Title: Saccharomyces cerevisiae PRP19 – Pre-mRNA-processing factor 19 [P32523]

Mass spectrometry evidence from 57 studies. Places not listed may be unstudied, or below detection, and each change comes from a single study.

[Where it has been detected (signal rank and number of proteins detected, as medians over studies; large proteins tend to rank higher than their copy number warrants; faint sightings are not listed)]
  cultured cells: #1700 of 3600 (50 studies, middle half 1500 to 2000)
  meiotic cells: #1600 of 2600 (1 study)

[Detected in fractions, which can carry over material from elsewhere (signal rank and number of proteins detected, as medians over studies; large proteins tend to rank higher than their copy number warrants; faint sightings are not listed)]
  cultured cells, chromatin: #940 of 4600 (1 study)
  cultured cells, 78,000 g pellet: #760 of 2800 (1 study)

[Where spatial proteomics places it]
  nucleus: yeast cells

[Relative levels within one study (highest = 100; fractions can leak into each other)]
  fractions of cultured cells: 78,000 g pellet 100, 24,000 g pellet 76, 12,000 g pellet 59, 6,000 g pellet 43, down to 3,000 g pellet 28

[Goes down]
  chromatin fraction of alpha-factor G1-arrested Saccharomyces cerevisiae cells | Zeocin vs untreated, in wild-type cells | 1.5-fold (n=3)
  whole cells of Saccharomyces cerevisiae strain BY4741 | oleate vs glucose as carbon source | 1.6-fold (n=4)

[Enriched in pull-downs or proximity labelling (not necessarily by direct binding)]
  TAP-tag purifications from Saccharomyces cerevisiae cells vs total protein extract of Saccharomyces cerevisiae cells | Pab1-TAP pull-down vs total extract | 4.9-fold (n=3)
  TAP-tag purifications from Saccharomyces cerevisiae cells vs total protein extract of Saccharomyces cerevisiae cells | Pat1-TAP pull-down vs total extract | 7.7-fold (n=3)
  TAP pull-downs from Saccharomyces cerevisiae BY4741 cells grown in YPD | Prp43-TAP pull-down vs untagged control pull-down | 27-fold (n=4)
  GFP-Trap pull-downs from baker's yeast cells | Pwp2-GFP pull-down vs GFP alone, both with b2-DHFR clogger induced | quantified only in Pwp2 clogger (n=4)

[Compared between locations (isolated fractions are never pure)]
  high-speed sedimentation fractions of cross-linked lysate of Saccharomyces cerevisiae cells expressing Myc-tagged Tpk3 | pellet vs supernatant fraction, unstressed | 3.1-fold higher (n=3)

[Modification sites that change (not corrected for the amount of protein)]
  S26 phosphorylation (P32523): Saccharomyces cerevisiae wild-type cells grown in synthetic dextrose complete medium | nitrogen starvation vs exponential growth, wild type | 1.6-fold higher (n=6)